Title: Small molecules in culture supernatants of Lactobacillus crispatus

Lactobacillus crispatus is an aerotolerant lactic acid bacterium that often dominates the healthy human vaginal microbiota, and this strain is a Human Microbiome Project isolate. It was grown aerobically in brain heart infusion or reinforced clostridial medium. The spent medium was cleaned up by solid-phase extraction and analysed by reverse-phase LC-MS/MS.

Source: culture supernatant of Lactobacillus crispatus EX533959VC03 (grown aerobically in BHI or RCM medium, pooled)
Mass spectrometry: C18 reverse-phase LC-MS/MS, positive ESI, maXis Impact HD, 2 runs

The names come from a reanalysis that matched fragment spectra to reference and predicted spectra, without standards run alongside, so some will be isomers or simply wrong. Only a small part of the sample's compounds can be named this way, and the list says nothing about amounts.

cyclo(Tyr-Pro); seen in 1 of 2 runs
Phe-C4:0; seen in 1 of 2 runs

The matches include cyclo(Tyr-Pro), a diketopiperazine made by many lactic acid bacteria, and a short-chain N-acyl phenylalanine. The supernatant was not compared with uninoculated broth, so some signals may come from the peptone and yeast extract in the medium.